Lipoprotein (PA1398) in Pseudomonas aeruginosa

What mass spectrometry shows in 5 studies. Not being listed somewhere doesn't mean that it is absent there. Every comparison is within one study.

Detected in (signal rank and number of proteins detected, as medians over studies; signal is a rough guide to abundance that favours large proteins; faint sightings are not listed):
cultured cells (Pseudomonas aeruginosa with Pseudomonas phage phiKZ)  no. 1100 of 2700 (1 study)
cultured cells (Pseudomonas aeruginosa with Pseudomonas phage WCHPA-P1)  no. 1700 of 3400 (1 study)
cultured cells  no. 2600 of 4000 (2 studies, 2600 to 2700)

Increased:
Pseudomonas aeruginosa clinical isolate LESB58 grown in cation-adjusted Mueller-Hinton broth; carbenicillin (4 h) vs untreated 4 h control: 4.3× (n=4)